## AIM24, Altered inheritance of mitochondria protein 24, mitochondrial in Saccharomyces cerevisiae

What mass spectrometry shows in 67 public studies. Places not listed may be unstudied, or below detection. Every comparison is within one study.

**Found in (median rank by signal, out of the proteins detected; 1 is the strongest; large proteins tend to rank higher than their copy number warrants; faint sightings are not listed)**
• meiotic cells	no. 980 of 2600 (1 study)
• colonies	no. 1100 of 2500 (1 study)
• cultured cells	no. 1300 of 3400 (52 studies, middle half 970 to 1900)

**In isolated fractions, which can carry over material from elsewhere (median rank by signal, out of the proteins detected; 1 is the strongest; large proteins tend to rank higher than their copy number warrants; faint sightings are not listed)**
• cultured cells, mitochondria	no. 160 of 2600 (7 studies, 120 to 490)
• cultured cells, carbonate-washed membranes	no. 390 of 2900 (1 study)
• cultured cells, ER membranes, Elo3 immunoisolation	no. 350 of 2100 (1 study)
• cultured cells, ER membranes, Rtn1 immunoisolation	no. 370 of 2300 (1 study)
• cultured cells, vacuolar membrane	no. 580 of 2600 (1 study)
• cultured cells, 3,000 g pellet	no. 860 of 3900 (1 study)
• cultured cells, 1,000 g pellet	no. 970 of 3900 (1 study)
• cultured cells, crude membranes	no. 950 of 3500 (1 study)

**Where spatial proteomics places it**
• mitochondrion	yeast cells

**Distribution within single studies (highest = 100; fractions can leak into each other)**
• fractions of cultured cells: carbonate-washed membranes 100, ER membranes, Rtn1 immunoisolation 88, crude membranes 43, whole 33
• fractions of cultured cells: 3,000 g pellet 100, 1,000 g pellet 87, 6,000 g pellet 25

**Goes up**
• ethanol vs glucose as carbon source, wild type [Saccharomyces cerevisiae cells]: 3.6x (n=4)
• oleate vs glucose as carbon source [whole cells of Saccharomyces cerevisiae strain BY4741]: 1.6x (n=4)

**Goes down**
• 42 °C for 60 min vs 25 °C, Hsf1-depleted Msn2/4-deleted cells [Saccharomyces cerevisiae cells]: 1.8x (n=3)
• 2 h recovery vs YPE growth, wild type [Saccharomyces cerevisiae cells]: 1.7x (n=3)
• 10 h vs 0 h in sporulation medium [diploid SK1 budding yeast cells]: 1.5x (n=3)

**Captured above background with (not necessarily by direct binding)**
• Pwp2-GFP pull-down vs GFP alone, both with empty vector [GFP-Trap pull-downs from baker's yeast cells]: 2.3x (n=4)
• Pwp2-GFP pull-down vs GFP alone, both with b2-DHFR clogger induced [GFP-Trap pull-downs from baker's yeast cells]: 2.9x (n=4)
• Mic60-PA pull-down vs untagged wild-type control [Protein A affinity purifications from Saccharomyces cerevisiae mitochondria]: 19x (n=4)
• intermembrane space APEX vs no APEX, wild type [streptavidin pull-downs of biotinylated proteins from isolated mitochondria of Saccharomyces cerevisiae]: 9.9x (n=4)

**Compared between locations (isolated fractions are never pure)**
• Elo3-isolated ER membranes vs whole cell lysate [Saccharomyces cerevisiae cells expressing Elo3 bait grown in SCD complete medium]: 4.2x higher (n=3)
• Rtn1-isolated ER membranes vs whole cell lysate [Saccharomyces cerevisiae cells expressing Rtn1 bait grown in SCD complete medium]: 4.1x higher (n=3)

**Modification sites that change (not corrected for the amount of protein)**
• S14 phosphorylation (P47127): nitrogen starvation vs exponential growth, wild type [Saccharomyces cerevisiae wild-type cells grown in synthetic dextrose complete medium]: 3.1x lower (n=6)
• S16 phosphorylation (P47127): nitrogen starvation vs exponential growth, wild type [Saccharomyces cerevisiae wild-type cells grown in synthetic dextrose complete medium]: 1.7x lower (n=6)
• S19 phosphorylation (P47127): nitrogen starvation vs exponential growth, wild type [Saccharomyces cerevisiae wild-type cells grown in synthetic dextrose complete medium]: 1.9x lower (n=6)